## Whole-larva metabolome of Drosophila melanogaster driver-only controls on low-nutrient versus standard diet

Wandering third-instar larvae carrying only the ubiquitous daughterless-GAL4 driver, with no AOX transgene, were reared on either a standard fly diet or a low-nutrient diet made only of yeast extract, agar and antimicrobials. Whole larvae were rinsed, extracted in cold methanol, and polar metabolites were measured by HILIC LC-MS, with extract volumes matched by protein content. These larvae serve as the controls in a study of how expressing the tunicate alternative oxidase AOX, which lets electrons bypass respiratory complexes III and IV, affects development under poor nutrition.

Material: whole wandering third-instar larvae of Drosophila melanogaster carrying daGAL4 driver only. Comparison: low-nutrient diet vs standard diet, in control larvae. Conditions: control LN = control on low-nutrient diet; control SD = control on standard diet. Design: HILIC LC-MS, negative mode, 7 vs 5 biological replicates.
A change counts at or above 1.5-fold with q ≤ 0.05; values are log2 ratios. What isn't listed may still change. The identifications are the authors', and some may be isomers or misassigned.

Of 40 compounds tested, 6 were higher and 6 lower in “control LN” than in “control SD”.

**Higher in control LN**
Uric acid: +3.6, q=3e-06; IMP: +3.0, q=1e-06; UMP: +2.0, q=0.0005; Uridine: +1.0, q=0.001; Argininosuccinic acid: +1.0, q=0.03; Pyroglutamic acid: +0.7, q=0.03.

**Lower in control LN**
Ribose: -2.4, q=0.0009; N-Acetylglucosamine 6-phosphate: -2.1, q=0.0001; Gluconic acid: -1.7, q=0.0005; Ribose 5-phosphate: -1.1, q=0.02; trans-Aconitic acid: -0.9, q=0.03; Malic acid: -0.8, q=0.03.

Uric acid, the main end product of purine breakdown in insects, rises most on the low-nutrient diet, together with the nucleotides IMP and UMP, while free ribose, ribose 5-phosphate and gluconic acid fall. Because the low-nutrient diet is essentially yeast extract, which is rich in nucleic acid material, and whole larvae include their gut contents, part of the shift may reflect the food itself. Larvae on the low-nutrient diet also develop more slowly and were collected later after egg laying.